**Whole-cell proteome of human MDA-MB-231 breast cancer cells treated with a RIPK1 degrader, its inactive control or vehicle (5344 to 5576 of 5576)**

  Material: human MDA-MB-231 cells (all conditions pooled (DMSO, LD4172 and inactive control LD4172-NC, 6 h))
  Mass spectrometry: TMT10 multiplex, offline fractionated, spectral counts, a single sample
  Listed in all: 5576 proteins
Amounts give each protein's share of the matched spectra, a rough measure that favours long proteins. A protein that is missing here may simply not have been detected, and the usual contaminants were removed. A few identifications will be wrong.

  ER membrane protein complex subunit 8 (EMC8) [44 ppm]
  Protein CBFA2T2 (CBFA2T2) [44 ppm]
  Histone-lysine N-methyltransferase SUV39H1 (SUV39H1) [44 ppm]
  A-kinase anchor protein 10, mitochondrial (AKAP10) [44 ppm]
  Regulator of G-protein signaling 10 (RGS10) [44 ppm]
  ATPase GET3 (GET3) [44 ppm]
  Mitochondrial carnitine/acylcarnitine carrier protein (SLC25A20) [44 ppm]
  Origin recognition complex subunit 4 (ORC4) [44 ppm]
  Mediator of RNA polymerase II transcription subunit 14 (MED14) [44 ppm]
  E3 ubiquitin-protein ligase MGRN1 (MGRN1) [44 ppm]
  Mitogen-activated protein kinase-binding protein 1 (MAPKBP1) [44 ppm]
  Adenylate cyclase type 9 (ADCY9) [44 ppm]
  Ran-binding protein 6 (RANBP6) [44 ppm]
  HCLS1-binding protein 3 (HS1BP3) [44 ppm]
  OCIA domain-containing protein 2 (OCIAD2) [44 ppm]
  tRNA dimethylallyltransferase (TRIT1) [44 ppm]
  BLOC-1-related complex subunit 7 (BORCS7) [44 ppm]
  DCN1-like protein 4 (DCUN1D4) [44 ppm]
  TBC1 domain family member 5 (TBC1D5) [44 ppm]
  Amyloid protein-binding protein 2 (APPBP2) [44 ppm]
  Protein FAN (NSMAF) [44 ppm]
  Proline-rich protein PRCC (PRCC) [44 ppm]
  Polyribonucleotide 5'-hydroxyl-kinase Clp1 (CLP1) [44 ppm]
  Glomulin (GLMN) [44 ppm]
  Transcription factor IIIB 90 kDa subunit (BRF1) [44 ppm]
  Ankyrin repeat and BTB/POZ domain-containing protein 1 (ABTB1) [44 ppm]
  Ribosome-releasing factor 2, mitochondrial (GFM2) [44 ppm]
  Coiled-coil domain-containing protein 102A (CCDC102A) [44 ppm]
  Leukocyte receptor cluster member 9 (LENG9) [44 ppm]
  Zinc finger C2HC domain-containing protein 1A (ZC2HC1A) [44 ppm]
  Cytochrome c oxidase assembly factor 7 (COA7) [44 ppm]
  Solute carrier family 25 member 36 (SLC25A36) [44 ppm]
  Atypical kinase COQ8B, mitochondrial (COQ8B) [44 ppm]
  Carboxymethylenebutenolidase homolog (CMBL) [44 ppm]
  PPP2R1A-PPP2R2A-interacting phosphatase regulator 1 (PABIR1) [44 ppm]
  Small glutamine-rich tetratricopeptide repeat-containing protein beta (SGTB) [44 ppm]
  Golgi apparatus membrane protein TVP23 homolog C (TVP23C/TVP23B) [44 ppm]
  RNA-binding protein 33 (RBM33) [44 ppm]
  Dysbindin (DTNBP1) [44 ppm]
  Microspherule protein 1 (MCRS1) [44 ppm]
  Nuclear receptor-binding factor 2 (NRBF2) [44 ppm]
  SEC14-like protein 1 (SEC14L1) [44 ppm]
  Microprocessor complex subunit DGCR8 (DGCR8) [44 ppm]
  Ras and Rab interactor 2 (RIN2) [44 ppm]
  Cytoglobin (CYGB) [44 ppm]
  Transmembrane protein 87A (TMEM87A) [44 ppm]
  Lysosomal phospholipase A and acyltransferase (PLA2G15) [44 ppm]
  40S small subunit processome assembly factor 1 (FSAF1) [44 ppm]
  RalBP1-associated Eps domain-containing protein 2 (REPS2) [44 ppm]
  Ras association domain-containing protein 8 (RASSF8) [44 ppm]
  Atypical kinase COQ8A, mitochondrial (COQ8A) [44 ppm]
  Kinesin-like protein KIF18A (KIF18A) [44 ppm]
  Centrosomal protein of 76 kDa (CEP76) [44 ppm]
  N-acylneuraminate-9-phosphatase (NANP) [44 ppm]
  Ribosome biogenesis protein BRX1 homolog (BRIX1) [44 ppm]
  A disintegrin and metalloproteinase with thrombospondin motifs 15 (ADAMTS15) [44 ppm]
  Short transient receptor potential channel 4-associated protein (TRPC4AP) [44 ppm]
  Ubiquitin carboxyl-terminal hydrolase 33 (USP33) [44 ppm]
  Arginine/serine-rich protein PNISR (PNISR) [44 ppm]
  WASP homolog-associated protein with actin, membranes and microtubules (WHAMM) [44 ppm]
  WAS/WASL-interacting protein family member 2 (WIPF2) [44 ppm]
  Stromal membrane-associated protein 2 (SMAP2) [44 ppm]
  Transmembrane protein 263 (TMEM263) [44 ppm]
  Probable N-acetyltransferase 14 (NAT14) [44 ppm]
  Sorting nexin-33 (SNX33) [44 ppm]
  RNA polymerase-associated protein LEO1 (LEO1) [44 ppm]
  Dimethyladenosine transferase 1, mitochondrial (TFB1M) [44 ppm]
  Soluble calcium-activated nucleotidase 1 (CANT1) [44 ppm]
  Mediator of RNA polymerase II transcription subunit 8 (MED8) [44 ppm]
  Proline-rich protein 11 (PRR11) [44 ppm]
  Puratrophin-1 (PLEKHG4) [44 ppm]
  E3 ubiquitin-protein ligase TRIM34 (TRIM34) [44 ppm]
  Dehydrogenase/reductase SDR family member 4 (DHRS4) [44 ppm]
  Thiamine-triphosphatase (THTPA) [44 ppm]
  Deoxyhypusine hydroxylase (DOHH) [44 ppm]
  Transmembrane protein 70, mitochondrial (TMEM70) [44 ppm]
  Iron-sulfur cluster assembly 1 homolog, mitochondrial (ISCA1) [44 ppm]
  Acireductone dioxygenase (ADI1) [44 ppm]
  AP-4 complex accessory subunit RUSC1 (RUSC1) [44 ppm]
  Chitinase domain-containing protein 1 (CHID1) [44 ppm]
  BBSome complex member BBS2 (BBS2) [44 ppm]
  S phase cyclin A-associated protein in the endoplasmic reticulum (SCAPER) [44 ppm]
  Large ribosomal subunit protein bL9m (MRPL9) [44 ppm]
  Sulfiredoxin-1 (SRXN1) [44 ppm]
  Sentrin-specific protease 5 (SENP5) [44 ppm]
  Mitochondrial fission factor (MFF) [44 ppm]
  Cysteine-rich secretory protein LCCL domain-containing 2 (CRISPLD2) [44 ppm]
  Testis-specific Y-encoded-like protein 1 (TSPYL1) [44 ppm]
  Ester hydrolase C11orf54 (C11orf54) [44 ppm]
  GDNF-inducible zinc finger protein 1 (GZF1) [44 ppm]
  Activating signal cointegrator 1 complex subunit 2 (ASCC2) [44 ppm]
  Oxysterol-binding protein-related protein 2 (OSBPL2) [44 ppm]
  DnaJ homolog subfamily C member 25 (DNAJC25) [44 ppm]
  Gigaxonin (GAN) [44 ppm]
  Golgin-45 (BLZF1) [44 ppm]
  Transmembrane protein 245 (TMEM245) [44 ppm]
  Dynactin subunit 5 (DCTN5) [44 ppm]
  Trichoplein keratin filament-binding protein (TCHP) [44 ppm]
  Phagosome assembly factor 1 (PHAF1) [44 ppm]
  Mitochondrial nucleoid-associated protein 1 (MTNAP1) [44 ppm]
  Leucine-rich repeat protein 1 (LRR1) [44 ppm]
  Beta-1,3-galactosyltransferase 6 (B3GALT6) [44 ppm]
  Protein arginine N-methyltransferase 6 (PRMT6) [44 ppm]
  Protein PRRC1 (PRRC1) [44 ppm]
  Non-structural maintenance of chromosomes element 3 homolog (NSMCE3) [44 ppm]
  YTH domain-containing protein 1 (YTHDC1) [44 ppm]
  Sideroflexin-2 (SFXN2) [44 ppm]
  Zinc finger matrin-type protein 2 (ZMAT2) [44 ppm]
  Sodium channel and clathrin linker 1 (SCLT1) [44 ppm]
  Serine/threonine-protein kinase Nek1 (NEK1) [44 ppm]
  Trimethylguanosine synthase (TGS1) [44 ppm]
  Gamma-tubulin complex component 5 (TUBGCP5) [44 ppm]
  Cytochrome P450 2S1 (CYP2S1) [44 ppm]
  Mitochondrial tRNA methylthiotransferase CDK5RAP1 (CDK5RAP1) [44 ppm]
  COP9 signalosome complex subunit 8 (COPS8) [44 ppm]
  Membrane-associated tyrosine- and threonine-specific cdc2-inhibitory kinase (PKMYT1) [44 ppm]
  ATP synthase subunit s, mitochondrial (DMAC2L) [44 ppm]
  Equilibrative nucleoside transporter 1 (SLC29A1) [44 ppm]
  Protein FAM118B (FAM118B) [44 ppm]
  Cytochrome b-245 chaperone 1 (CYBC1) [44 ppm]
  NAD-capped RNA hydrolase NUDT12 (NUDT12) [44 ppm]
  Partner of Y14 and mago (PYM1) [44 ppm]
  Mitochondrial import inner membrane translocase subunit Tim29 (TIMM29) [44 ppm]
  Ubiquitin-associated domain-containing protein 2 (UBAC2) [44 ppm]
  Protein O-glucosyltransferase 1 (POGLUT1) [44 ppm]
  Xyloside xylosyltransferase 1 (XXYLT1) [44 ppm]
  Dehydrogenase/reductase SDR family member 11 (DHRS11) [44 ppm]
  LLGL scribble cell polarity complex component 2 (LLGL2) [44 ppm]
  Deoxyribonuclease TATDN1 (TATDN1) [44 ppm]
  Mediator of RNA polymerase II transcription subunit 27 (MED27) [44 ppm]
  Oxaloacetate tautomerase FAHD1, mitochondrial (FAHD1) [44 ppm]
  Integrator complex subunit 5 (INTS5) [44 ppm]
  Alpha/beta hydrolase domain-containing protein 17C (ABHD17C) [44 ppm]
  E3 ubiquitin-protein ligase TRAF7 (TRAF7) [44 ppm]
  Aftiphilin (AFTPH) [44 ppm]
  DBH-like monooxygenase protein 1 (MOXD1) [44 ppm]
  Protein O-glucosyltransferase 2 (POGLUT2) [44 ppm]
  Transmembrane and coiled-coil domain-containing protein 3 (TMCO3) [44 ppm]
  BRCA1-A complex subunit Abraxas 1 (ABRAXAS1) [44 ppm]
  Equilibrative nucleobase transporter 1 (SLC43A3) [44 ppm]
  tRNA (32-2'-O)-methyltransferase regulator THADA (THADA) [44 ppm]
  Protein MMS22-like (MMS22L) [44 ppm]
  E3 ubiquitin-protein ligase UBR3 (UBR3) [44 ppm]
  Centrosomal protein of 128 kDa (CEP128) [44 ppm]
  Rho GTPase-activating protein 27 (ARHGAP27) [44 ppm]
  Cytochrome P450 4V2 (CYP4V2) [44 ppm]
  Ubiquitin carboxyl-terminal hydrolase 54 (USP54) [44 ppm]
  Protein MTSS 2 (MTSS2) [44 ppm]
  Protein phosphatase Slingshot homolog 2 (SSH2) [44 ppm]
  Putative Polycomb group protein ASXL2 (ASXL2) [44 ppm]
  Vacuolar fusion protein MON1 homolog B (MON1B) [44 ppm]
  Polyamine-modulated factor 1 (PMF1) [44 ppm]
  Mitotic-spindle organizing protein 2B (MZT2B) [44 ppm]
  Protein lin-54 homolog (LIN54) [44 ppm]
  Mitochondrial adenyl nucleotide antiporter SLC25A25 (SLC25A25) [44 ppm]
  Actin maturation protease (ACTMAP) [44 ppm]
  Rab-like protein 3 (RABL3) [44 ppm]
  Intracellular hyaluronan-binding protein 4 (HABP4) [44 ppm]
  Alpha-tubulin N-acetyltransferase 1 (ATAT1) [44 ppm]
  Putative hydroxypyruvate isomerase (HYI) [44 ppm]
  Syntaxin-binding protein 5 (STXBP5) [44 ppm]
  Thiosulfate sulfurtransferase/rhodanese-like domain-containing protein 2 (TSTD2) [44 ppm]
  Protein wntless homolog (WLS) [44 ppm]
  Collagen alpha-1(XIII) chain (COL13A1) [44 ppm]
  Intermembrane lipid transfer protein VPS13D (VPS13D) [44 ppm]
  BRO1 domain-containing protein BROX (BROX) [44 ppm]
  Protein TASOR 2 (TASOR2) [44 ppm]
  Palmitoyltransferase ZDHHC20 (ZDHHC20) [44 ppm]
  ALS2 C-terminal-like protein (ALS2CL) [44 ppm]
  Metalloreductase STEAP3 (STEAP3) [44 ppm]
  Heparan-alpha-glucosaminide N-acetyltransferase (HGSNAT) [44 ppm]
  AT-rich interactive domain-containing protein 2 (ARID2) [44 ppm]
  Vasorin (VASN) [44 ppm]
  Protein-lysine N-trimethyltransferase SMYD5 (SMYD5) [44 ppm]
  Putative peptidyl-tRNA hydrolase PTRHD1 (PTRHD1) [44 ppm]
  U11/U12 small nuclear ribonucleoprotein 48 kDa protein (SNRNP48) [44 ppm]
  rRNA methyltransferase 1, mitochondrial (MRM1) [44 ppm]
  tRNA wybutosine-synthesizing protein 3 homolog (TYW3) [44 ppm]
  Hsp90 co-chaperone Cdc37-like 1 (CDC37L1) [44 ppm]
  Ubiquitin-protein ligase E3B (UBE3B) [44 ppm]
  Nephrocystin-3 (NPHP3) [44 ppm]
  Probable E3 ubiquitin-protein ligase HERC6 (HERC6) [44 ppm]
  Protein DENND6A (DENND6A) [44 ppm]
  BBSome complex member BBS7 (BBS7) [44 ppm]
  SMC5-SMC6 complex localization factor protein 2 (SLF2) [44 ppm]
  NAD-dependent protein deacetylase sirtuin-2 (SIRT2) [44 ppm]
  Nucleotidyltransferase MB21D2 (MB21D2) [44 ppm]
  Procollagen galactosyltransferase 2 (COLGALT2) [44 ppm]
  Abl interactor 1 (ABI1) [44 ppm]
  Spindle and centriole-associated protein 1 (SPICE1) [44 ppm]
  NADH dehydrogenase [ubiquinone] 1 alpha subcomplex assembly factor 2 (NDUFAF2) [44 ppm]
  CLK4-associating serine/arginine rich protein (CLASRP) [44 ppm]
  E3 SUMO-protein ligase PIAS4 (PIAS4) [44 ppm]
  Mesoderm induction early response protein 2 (MIER2) [44 ppm]
  Vacuolar protein sorting-associated protein 8 homolog (VPS8) [44 ppm]
  Synaptopodin (SYNPO) [44 ppm]
  F-box/WD repeat-containing protein 8 (FBXW8) [44 ppm]
  RING1 and YY1-binding protein (RYBP) [44 ppm]
  EP300-interacting inhibitor of differentiation 2 (EID2) [44 ppm]
  Deubiquitinase OTUD6B (OTUD6B) [44 ppm]
  Cyclin-Y-like protein 1 (CCNYL1) [44 ppm]
  Cytochrome c oxidase assembly protein COX18, mitochondrial (COX18) [44 ppm]
  Centrosomal protein of 120 kDa (CEP120) [44 ppm]
  Mitoguardin 1 (MIGA1) [44 ppm]
  Zinc finger protein 511 (ZNF511) [44 ppm]
  FAD-dependent oxidoreductase domain-containing protein 2 (FOXRED2) [44 ppm]
  Kinase suppressor of Ras 1 (KSR1) [44 ppm]
  Adhesion G-protein coupled receptor G6 (ADGRG6) [44 ppm]
  Mitogen-activated protein kinase kinase kinase kinase 3 (MAP4K3) [44 ppm]
  Tetratricopeptide repeat protein 7B (TTC7B) [44 ppm]
  LIM domain-binding protein 1 (LDB1) [44 ppm]
  Threonylcarbamoyl-AMP synthase (YRDC) [44 ppm]
  Suppressor APC domain-containing protein 2 (SAPCD2) [44 ppm]
  Centrosomal AT-AC splicing factor (CENATAC) [44 ppm]
  Probable E3 ubiquitin-protein ligase DTX2 (DTX2) [44 ppm]
  Serine/threonine-protein kinase 32C (STK32C) [44 ppm]
  Fermitin family homolog 3 (FERMT3) [44 ppm]
  Reticulophagy regulator 3 (RETREG3) [44 ppm]
  COMM domain-containing protein 7 (COMMD7) [44 ppm]
  Testis-specific Y-encoded-like protein 5 (TSPYL5) [44 ppm]
  Osteopetrosis-associated transmembrane protein 1 (OSTM1) [44 ppm]
  Proline and serine-rich protein 2 (PROSER2) [44 ppm]
  Intraflagellar transport protein 70A (IFT70A/IFT70B) [44 ppm]
  Active regulator of SIRT1 (RPS19BP1) [44 ppm]
  Ras-specific guanine nucleotide-releasing factor RalGPS2 (RALGPS2) [44 ppm]
  COMM domain-containing protein 2 (COMMD2) [44 ppm]
  RNA-binding protein MEX3D (MEX3D) [44 ppm]
  Centrosomal protein of 57 kDa (CEP57) [44 ppm]
  Serine/threonine-protein kinase VRK2 (VRK2) [44 ppm]
  Syntaxin-12 (STX12) [44 ppm]
  Ribosomal oxygenase 2 (RIOX2) [44 ppm]
  Palmitoyltransferase ZDHHC17 (ZDHHC17) [44 ppm]
  Protein piccolo (PCLO) [44 ppm]